Title: Canis lupus Ceruloplasmin (CP) [A0A5F4CRH0]

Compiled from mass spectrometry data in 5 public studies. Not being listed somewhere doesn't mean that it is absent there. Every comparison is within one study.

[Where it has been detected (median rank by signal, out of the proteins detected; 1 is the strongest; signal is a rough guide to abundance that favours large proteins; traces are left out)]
• blood plasma | no. 44 of 220 (1 study)
• cerebrospinal fluid | no. 120 of 1000 (1 study)
• mammary tumor | no. 290 of 2000 (1 study)
• endothelial colony-forming cells | no. 2900 of 7200 (1 study)

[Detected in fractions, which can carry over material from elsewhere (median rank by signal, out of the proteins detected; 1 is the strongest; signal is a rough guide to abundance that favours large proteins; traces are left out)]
• blood serum, depleted of abundant proteins | no. 17 of 370 (1 study)
• cerebrospinal fluid, SEC fraction 5 | no. 87 of 1200 (1 study)
• cerebrospinal fluid, depleted of abundant proteins | no. 98 of 1100 (1 study)
• cerebrospinal fluid, SEC fraction 4 | no. 180 of 1100 (1 study)
• cerebrospinal fluid, extracellular vesicles | no. 220 of 1300 (1 study)

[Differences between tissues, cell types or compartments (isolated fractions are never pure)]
• pooled cerebrospinal fluid from dogs | SEC fraction 3 (EV-enriched) vs intact CSF | 2.4x lower (n=3)
• pooled cerebrospinal fluid from dogs | SEC fraction 3 vs SEC fraction 5 | 4.2x lower (n=3)